**I79_003884 (Putative ATP-dependent RNA helicase DDX46), Cricetulus griseus [G3H160]**

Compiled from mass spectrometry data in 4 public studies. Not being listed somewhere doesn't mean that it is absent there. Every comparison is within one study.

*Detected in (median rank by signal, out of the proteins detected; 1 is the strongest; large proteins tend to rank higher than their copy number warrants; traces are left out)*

CHO-K1GS cells | no. 290 of 4700 (1 study)
CHO-K1 cells | no. 550 of 4400 (3 studies, 300 to 1100)

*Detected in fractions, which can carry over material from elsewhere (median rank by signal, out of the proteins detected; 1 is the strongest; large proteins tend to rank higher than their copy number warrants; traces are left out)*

CHO cells, subcellular fractions pooled | no. 1000 of 4600 (1 study)